B3GALT12 Probable beta-1,3-galactosyltransferase 12 in Arabidopsis thaliana

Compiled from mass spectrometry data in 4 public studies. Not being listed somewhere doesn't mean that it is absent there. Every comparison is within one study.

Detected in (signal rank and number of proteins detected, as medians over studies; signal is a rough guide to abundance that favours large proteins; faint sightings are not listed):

leaf [rank 2400 of 4300 (1 study)]
seed [rank 5200 of 7800 (1 study)]

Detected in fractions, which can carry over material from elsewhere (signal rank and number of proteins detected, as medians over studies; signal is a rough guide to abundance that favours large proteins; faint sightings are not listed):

seed, monosomes [rank 1200 of 6300 (1 study)]
seed, polysomes [rank 1200 of 5300 (1 study)]

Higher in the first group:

150 mM NaCl for 2 days vs untreated, in Col-0 — seedlings of Arabidopsis thaliana Col-0 — 1.8× (n=3)
150 mM NaCl for 2 days vs untreated, in bes1-D — seedlings of Arabidopsis thaliana bes1-D mutant — 3.2× (n=3)

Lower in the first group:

imbibed (48 h) vs after-ripened seeds, monosomal fraction — seeds of Arabidopsis thaliana accession Cvi-0 — 5.4× (n=3)
Cvi-0 vs Col-0, imbibed seeds, polysomal fraction — seeds of Arabidopsis thaliana accession Cvi-0 vs seeds of Arabidopsis thaliana accession Col-0 — 3.1× (n=3)